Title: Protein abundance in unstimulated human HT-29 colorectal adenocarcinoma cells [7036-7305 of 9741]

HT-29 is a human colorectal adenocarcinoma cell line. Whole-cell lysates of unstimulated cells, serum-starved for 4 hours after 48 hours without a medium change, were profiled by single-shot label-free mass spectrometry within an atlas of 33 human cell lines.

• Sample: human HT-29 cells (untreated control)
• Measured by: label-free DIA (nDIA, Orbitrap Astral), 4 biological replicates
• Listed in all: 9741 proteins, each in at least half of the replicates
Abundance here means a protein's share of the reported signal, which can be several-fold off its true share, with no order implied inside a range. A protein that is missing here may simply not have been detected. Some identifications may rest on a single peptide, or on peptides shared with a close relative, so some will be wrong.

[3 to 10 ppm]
• ABCC5 ATP-binding cassette sub-family C member 5 [O15440]
• ABCD4 Lysosomal cobalamin transporter ABCD4 [O14678]
• ABHD13 Protein ABHD13 [Q7L211]
• ABHD17B Alpha/beta hydrolase domain-containing protein 17B [Q5VST6]
• ABHD6 Monoacylglycerol lipase ABHD6 [Q9BV23]
• ABO Histo-blood group ABO system transferase [P16442]
• ACVR1 Activin receptor type-1 [Q04771]
• ADCY3 Adenylate cyclase type 3 [O60266]
• AIRIM AFG2-interacting ribosome maturation factor [Q9NX04]
• AMIGO2 Amphoterin-induced protein 2 [Q86SJ2]
• ANKRD11 Ankyrin repeat domain-containing protein 11 [Q6UB99]
• ANKRD54 Ankyrin repeat domain-containing protein 54 [Q6NXT1]
• ARHGAP21 Rho GTPase-activating protein 21 [Q5T5U3]
• ARNT Aryl hydrocarbon receptor nuclear translocator [P27540]
• ASB6 Ankyrin repeat and SOCS box protein 6 [Q9NWX5]
• ATAD5 ATPase family AAA domain-containing protein 5 [Q96QE3]
• ATAT1 Alpha-tubulin N-acetyltransferase 1 [Q5SQI0]
• ATG12 Ubiquitin-like protein ATG12 [O94817]
• ATG4A Cysteine protease ATG4A [Q8WYN0]
• ATXN1 Ataxin-1 [P54253]
• BCL2L11 Bcl-2-like protein 11 [O43521]
• BCL9 B-cell CLL/lymphoma 9 protein [O00512]
• BCORL1 BCL-6 corepressor-like protein 1 [Q5H9F3]
• BICDL2 BICD family-like cargo adapter 2 [A1A5D9]
• BLTP1 Bridge-like lipid transfer protein family member 1 [Q2LD37]
• BOD1 Biorientation of chromosomes in cell division protein 1 [Q96IK1]
• BRCA2 Breast cancer type 2 susceptibility protein [P51587]
• BRF1 Transcription factor IIIB 90 kDa subunit [Q92994]
• BTBD9 BTB/POZ domain-containing protein 9 [Q96Q07]
• C1orf43 Protein C1orf43 [Q9BWL3]
• C2orf69 Mitochondrial protein C2orf69 [Q8N8R5]
• C2orf76 UPF0538 protein C2orf76 [Q3KRA6]
• CACTIN Splicing factor Cactin [Q8WUQ7]
• CALCOCO2 Calcium-binding and coiled-coil domain-containing protein 2 [Q13137]
• CAVIN2 Caveolae-associated protein 2 [O95810]
• CCDC183 Coiled-coil domain-containing protein 183 [Q5T5S1]
• CCN2 CCN family member 2 [P29279]
• CDA Cytidine deaminase [P32320]
• CDC20 Cell division cycle protein 20 homolog [Q12834]
• CDK18 Cyclin-dependent kinase 18 [Q07002]
• CDKN2AIPNL CDKN2AIP N-terminal-like protein [Q96HQ2]
• CENPN Centromere protein N [Q96H22]
• CHD6 Chromodomain-helicase-DNA-binding protein 6 [Q8TD26]
• CHKB Choline/ethanolamine kinase [Q9Y259]
• CLN3 Battenin [Q13286]
• CRCP DNA-directed RNA polymerase III subunit RPC9 [O75575]
• CREG1 Protein CREG1 [O75629]
• CRELD1 Protein disulfide isomerase CRELD1 [Q96HD1]
• CYB561 Transmembrane ascorbate-dependent reductase CYB561 [P49447]
• CYTH1 Cytohesin-1 [Q15438]
• DAPP1 Dual adapter for phosphotyrosine and 3-phosphotyrosine and 3-phosphoinositide [Q9UN19]
• DAXX Death domain-associated protein 6 [Q9UER7]
• DDC Aromatic-L-amino-acid decarboxylase [P20711]
• DDX12P Putative ATP-dependent DNA helicase DDX12 [Q92771]
• DDX59 Probable ATP-dependent RNA helicase DDX59 [Q5T1V6]
• DENND2B DENN domain-containing protein 2B [P78524]
• DGKE Diacylglycerol kinase epsilon [P52429]
• DICER1 Endoribonuclease Dicer [Q9UPY3]
• DIS3L DIS3-like exonuclease 1 [Q8TF46]
• DNAJB2 DnaJ homolog subfamily B member 2 [P25686]
• DXO Decapping and exoribonuclease protein [O77932]
• DYNC2I2 Cytoplasmic dynein 2 intermediate chain 2 [Q96EX3]
• DYNLT3 Dynein light chain Tctex-type 3 [P51808]
• EAF1 ELL-associated factor 1 [Q96JC9]
• EDEM1 ER degradation-enhancing alpha-mannosidase-like protein 1 [Q92611]
• EIF4EBP3 Eukaryotic translation initiation factor 4E-binding protein 3 [O60516]
• ELOVL7 Very long chain fatty acid elongase 7 [A1L3X0]
• ELP5 Elongator complex protein 5 [Q8TE02]
• ERN1 Serine/threonine-protein kinase/endoribonuclease IRE1 [O75460]
• ESRRA Steroid hormone receptor ERR1 [P11474]
• ETFRF1 Electron transfer flavoprotein regulatory factor 1 [Q6IPR1]
• EYS Protein eyes shut homolog [Q5T1H1]
• FAM83E Protein FAM83E [Q2M2I3]
• FASTKD3 FAST kinase domain-containing protein 3, mitochondrial [Q14CZ7]
• FBXL15 F-box/LRR-repeat protein 15 [Q9H469]
• FBXL19 F-box/LRR-repeat protein 19 [Q6PCT2]
• FBXO11 F-box only protein 11 [Q86XK2]
• FCHSD2 F-BAR and double SH3 domains protein 2 [O94868]
• FILIP1L Filamin A-interacting protein 1-like [Q4L180]
• FKBP7 Peptidyl-prolyl cis-trans isomerase FKBP7 [Q9Y680]
• FRRS1 Ferric-chelate reductase 1 [Q6ZNA5]
• GARRE1 Granule associated Rac and RHOG effector protein 1 [O15063]
• GDE1 Glycerophosphodiester phosphodiesterase 1 [Q9NZC3]
• GPA33 Cell surface A33 antigen [Q99795]
• GPBP1L1 Vasculin-like protein 1 [Q9HC44]
• GPR39 G-protein coupled receptor 39 [O43194]
• GRAMD1A Protein Aster-A [Q96CP6]
• GRAMD4 GRAM domain-containing protein 4 [Q6IC98]
• GRK6 G protein-coupled receptor kinase 6 [P43250]
• GSE1 Genetic suppressor element 1 [Q14687]
• GTF2H5 General transcription factor IIH subunit 5 [Q6ZYL4]
• HCAR1 Hydroxycarboxylic acid receptor 1 [Q9BXC0]
• HCK Tyrosine-protein kinase HCK [P08631]
• HENMT1 Small RNA 2'-O-methyltransferase [Q5T8I9]
• HMGXB4 HMG domain-containing protein 4 [Q9UGU5]
• HSPA6 Heat shock 70 kDa protein 6 [P17066]
• HSPB6 Heat shock protein beta-6 [O14558]
• HYCC1 Hyccin [Q9BYI3]
• IFFO2 Intermediate filament family orphan 2 [Q5TF58]
• IFI16 Gamma-interferon-inducible protein 16 [Q16666]
• IFT46 Intraflagellar transport protein 46 homolog [Q9NQC8]
• IFT52 Intraflagellar transport protein 52 homolog [Q9Y366]
• ILRUN Protein ILRUN [Q9H6K1]
• INO80E INO80 complex subunit E [Q8NBZ0]
• INPP5B Type II inositol 1,4,5-trisphosphate 5-phosphatase [P32019]
• IRF7 Interferon regulatory factor 7 [Q92985]
• JUN Transcription factor Jun [P05412]
• KANSL3 KAT8 regulatory NSL complex subunit 3 [Q9P2N6]
• KHDC4 KH homology domain-containing protein 4 [Q7Z7F0]
• KLF13 Krueppel-like factor 13 [Q9Y2Y9]
• KLHL22 Kelch-like protein 22 [Q53GT1]
• KPTN KICSTOR complex protein kaptin [Q9Y664]
• KSR1 Kinase suppressor of Ras 1 [Q8IVT5]
• LCOR Ligand-dependent corepressor [Q96JN0]
• LIMK2 LIM domain kinase 2 [P53671]
• LMTK2 Serine/threonine-protein kinase LMTK2 [Q8IWU2]
• LNX2 Ligand of Numb protein X 2 [Q8N448]
• LRCH3 DISP complex protein LRCH3 [Q96II8]
• LRIG1 Leucine-rich repeats and immunoglobulin-like domains protein 1 [Q96JA1]
• LRP10 Low-density lipoprotein receptor-related protein 10 [Q7Z4F1]
• MAF1 Repressor of RNA polymerase III transcription MAF1 homolog [Q9H063]
• MAP2K5 Dual specificity mitogen-activated protein kinase kinase 5 [Q13163]
• MAP3K3 Mitogen-activated protein kinase kinase kinase 3 [Q99759]
• MAPK7 Mitogen-activated protein kinase 7 [Q13164]
• MAPT Microtubule-associated protein tau [P10636]
• MARVELD2 MARVEL domain-containing protein 2 [Q8N4S9]
• MAST4 Microtubule-associated serine/threonine-protein kinase 4 [O15021]
• MASTL Serine/threonine-protein kinase greatwall [Q96GX5]
• MCEE Methylmalonyl-CoA epimerase, mitochondrial [Q96PE7]
• MCRS1 Microspherule protein 1 [Q96EZ8]
• MGRN1 E3 ubiquitin-protein ligase MGRN1 [O60291]
• MID1IP1 Mid1-interacting protein 1 [Q9NPA3]
• MIF4GD MIF4G domain-containing protein [A9UHW6]
• MMACHC Cyanocobalamin reductase / alkylcobalamin dealkylase [Q9Y4U1]
• MNT Max-binding protein MNT [Q99583]
• MOB3A MOB kinase activator 3A [Q96BX8]
• MPLKIP M-phase-specific PLK1-interacting protein [Q8TAP9]
• MTCL2 Microtubule cross-linking factor 2 [O94964]
• MTF2 Metal-response element-binding transcription factor 2 [Q9Y483]
• MTFMT Methionyl-tRNA formyltransferase, mitochondrial [Q96DP5]
• MTMR3 Phosphatidylinositol-3,5-bisphosphate 3-phosphatase MTMR3 [Q13615]
• MTNAP1 Mitochondrial nucleoid-associated protein 1 [Q9BSJ5]
• MUS81 Structure-specific endonuclease subunit MUS81 [Q96NY9]
• NAALADL2 Inactive N-acetylated-alpha-linked acidic dipeptidase-like protein 2 [Q58DX5]
• NABP2 SOSS complex subunit B1 [Q9BQ15]
• NAP1L5 Nucleosome assembly protein 1-like 5 [Q96NT1]
• NAT9 Alpha/beta-tubulin-N-acetyltransferase 9 [Q9BTE0]
• NCKAP1L Nck-associated protein 1-like [P55160]
• NCR3LG1 Natural cytotoxicity triggering receptor 3 ligand 1 [Q68D85]
• NDOR1 NADPH-dependent diflavin oxidoreductase 1 [Q9UHB4]
• NEBL Nebulette [O76041]
• NECTIN4 Nectin-4 [Q96NY8]
• NFAT5 Nuclear factor of activated T-cells 5 [O94916]
• NFIX Nuclear factor 1 X-type [Q14938]
• NIBAN1 Protein Niban 1 [Q9BZQ8]
• NOPCHAP1 NOP protein chaperone 1 [Q8N5I9]
• NOS1AP Carboxyl-terminal PDZ ligand of neuronal nitric oxide synthase protein [O75052]
• NPAT Protein NPAT [Q14207]
• NRIP1 Nuclear receptor-interacting protein 1 [P48552]
• NSUN3 tRNA (cytosine(34)-C(5))-methyltransferase, mitochondrial [Q9H649]
• OCC1 Overexpressed in colon carcinoma 1 protein [Q8TAD7]
• PAG1 Phosphoprotein associated with glycosphingolipid-enriched microdomains 1 [Q9NWQ8]
• PAIP2B Polyadenylate-binding protein-interacting protein 2B [Q9ULR5]
• PCBP3 Poly(rC)-binding protein 3 [P57721]
• PCNX3 Pecanex-like protein 3 [Q9H6A9]
• PCTP Phosphatidylcholine transfer protein [Q9UKL6]
• PHAF1 Phagosome assembly factor 1 [Q9BSU1]
• PHF1 PHD finger protein 1 [O43189]
• PHLDA1 Pleckstrin homology-like domain family A member 1 [Q8WV24]
• PIGW Glucosaminyl-phosphatidylinositol-acyltransferase PIGW [Q7Z7B1]
• PIP5K1C Phosphatidylinositol 4-phosphate 5-kinase type-1 gamma [O60331]
• PLEKHB1 Pleckstrin homology domain-containing family B member 1 [Q9UF11]
• PLEKHG2 Pleckstrin homology domain-containing family G member 2 [Q9H7P9]
• POGLUT2 Protein O-glucosyltransferase 2 [Q6UW63]
• PRKAR1B cAMP-dependent protein kinase type I-beta regulatory subunit [P31321]
• PRMT9 Protein arginine N-methyltransferase 9 [Q6P2P2]
• PROS1 Vitamin K-dependent protein S [P07225]
• PROSER3 Proline and serine-rich protein 3 [Q2NL68]
• PRR11 Proline-rich protein 11 [Q96HE9]
• PRR5L Proline-rich protein 5-like [Q6MZQ0]
• PSRC1 Proline/serine-rich coiled-coil protein 1 [Q6PGN9]
• PTP4A1 Protein tyrosine phosphatase type IVA 1 [Q93096]
• PTPRH Receptor-type tyrosine-protein phosphatase H [Q9HD43]
• PUSL1 tRNA pseudouridine synthase-like 1 [Q8N0Z8]
• PWWP2B PWWP domain-containing protein 2B [Q6NUJ5]
• PWWP3A PWWP domain-containing DNA repair factor 3A [Q2TAK8]
• RAD54B DNA repair and recombination protein RAD54B [Q9Y620]
• RASAL1 RasGAP-activating-like protein 1 [O95294]
• RBKS Ribokinase [Q9H477]
• RBL2 Retinoblastoma-like protein 2 [Q08999]
• RBM23 Probable RNA-binding protein 23 [Q86U06]
• RGCC Regulator of cell cycle RGCC [Q9H4X1]
• RHBDD3 Rhomboid domain-containing protein 3 [Q9Y3P4]
• RHPN1 Rhophilin-1 [Q8TCX5]
• RNASEH1 Ribonuclease H1 [O60930]
• RNFT1 E3 ubiquitin-protein ligase RNFT1 [Q5M7Z0]
• ROMO1 Reactive oxygen species modulator 1 [P60602]
• RTTN Rotatin [Q86VV8]
• RUNX3 Runt-related transcription factor 3 [Q13761]
• SACS Sacsin [Q9NZJ4]
• SAP30L Histone deacetylase complex subunit SAP30L [Q9HAJ7]
• SASH1 SAM and SH3 domain-containing protein 1 [O94885]
• SDR16C5 Epidermal retinol dehydrogenase 2 [Q8N3Y7]
• SERINC1 Serine incorporator 1 [Q9NRX5]
• SESN2 Sestrin-2 [P58004]
• SEZ6L2 Seizure 6-like protein 2 [Q6UXD5]
• SFXN5 Sideroflexin-5 [Q8TD22]
• SGTB Small glutamine-rich tetratricopeptide repeat-containing protein beta [Q96EQ0]
• SLC25A25 Mitochondrial adenyl nucleotide antiporter SLC25A25 [Q6KCM7]
• SLC4A4 Electrogenic sodium bicarbonate cotransporter 1 [Q9Y6R1]
• SLC66A2 Solute carrier family 66 member 2 [Q8N2U9]
• SLC6A8 Sodium- and chloride-dependent creatine transporter 1 [P48029]
• SLC7A6OS Probable RNA polymerase II nuclear localization protein SLC7A6OS [Q96CW6]
• SLC9A2 Sodium/hydrogen exchanger 2 [Q9UBY0]
• SP3 Transcription factor Sp3 [Q02447]
• SPATA33 Spermatogenesis-associated protein 33 [Q96N06]
• SPPL2B Signal peptide peptidase-like 2B [Q8TCT7]
• SPRY4 Protein sprouty homolog 4 [Q9C004]
• SREK1IP1 Protein SREK1IP1 [Q8N9Q2]
• STK17B Serine/threonine-protein kinase 17B [O94768]
• STN1 CST complex subunit STN1 [Q9H668]
• STRADA STE20-related kinase adapter protein alpha [Q7RTN6]
• SUFU Suppressor of fused homolog [Q9UMX1]
• SULT1A3/SULT1A4 Sulfotransferase 1A3 [P0DMM9]
• SUV39H2 Histone-lysine N-methyltransferase SUV39H2 [Q9H5I1]
• SYTL2 Synaptotagmin-like protein 2 [Q9HCH5]
• TAF9B Transcription initiation factor TFIID subunit 9B [Q9HBM6]
• TCEANC2 Transcription elongation factor A N-terminal and central domain-containing protein 2 [Q96MN5]
• TCF7L2 Transcription factor 7-like 2 [Q9NQB0]
• THRA Thyroid hormone receptor alpha [P10827]
• TICRR Treslin [Q7Z2Z1]
• TMCC1 Transmembrane and coiled-coil domains protein 1 [O94876]
• TMEM94 Transmembrane protein 94 [Q12767]
• TNFRSF21 Tumor necrosis factor receptor superfamily member 21 [O75509]
• TNK1 Non-receptor tyrosine-protein kinase TNK1 [Q13470]
• TOPBP1 DNA topoisomerase 2-binding protein 1 [Q92547]
• TPPP Tubulin polymerization-promoting protein [O94811]
• TRAF7 E3 ubiquitin-protein ligase TRAF7 [Q6Q0C0]
• TRAPPC2/TRAPPC2B Trafficking protein particle complex subunit 2 [P0DI81]
• TSPAN6 Tetraspanin-6 [O43657]
• TTC12 Tetratricopeptide repeat protein 12 [Q9H892]
• TTC39A Tetratricopeptide repeat protein 39A [Q5SRH9]
• TULP3 Tubby-related protein 3 [O75386]
• TUSC2 Tumor suppressor candidate 2 [O75896]
• TXNDC11 Thioredoxin domain-containing protein 11 [Q6PKC3]
• TYW3 tRNA wybutosine-synthesizing protein 3 homolog [Q6IPR3]
• UMAD1 UBAP1-MVB12-associated (UMA)-domain containing protein 1 [C9J7I0]
• UNC13B Protein unc-13 homolog B [O14795]
• UNC93B1 Protein unc-93 homolog B1 [Q9H1C4]
• USP42 Ubiquitin carboxyl-terminal hydrolase 42 [Q9H9J4]
• UVSSA UV-stimulated scaffold protein A [Q2YD98]
• VPS26C Vacuolar protein sorting-associated protein 26C [O14972]
• VPS54 Vacuolar protein sorting-associated protein 54 [Q9P1Q0]
• WBP4 WW domain-binding protein 4 [O75554]
• WDCP WD repeat and coiled-coil-containing protein [Q9H6R7]
• WDR24 GATOR2 complex protein WDR24 [Q96S15]
• WDR41 WD repeat-containing protein 41 [Q9HAD4]
• WDSUB1 WD repeat, SAM and U-box domain-containing protein 1 [Q8N9V3]
• WRN Bifunctional 3'-5' exonuclease/ATP-dependent helicase WRN [Q14191]
• WWC1 Protein KIBRA [Q8IX03]
• XPA DNA repair protein complementing XP-A cells [P23025]
• XYLB Xylulose kinase [O75191]
• ZFP3 Zinc finger protein 3 homolog [Q96NJ6]
• ZFYVE26 Zinc finger FYVE domain-containing protein 26 [Q68DK2]
• ZMIZ1 Zinc finger MIZ domain-containing protein 1 [Q9ULJ6]
• ZMYND11 Zinc finger MYND domain-containing protein 11 [Q15326]
• ZNF281 Zinc finger protein 281 [Q9Y2X9]
• ZNF524 Zinc finger protein 524 [Q96C55]
• ZNF668 Zinc finger protein 668 [Q96K58]
• ZNG1B Zinc-regulated GTPase metalloprotein activator 1B [Q8IUF1]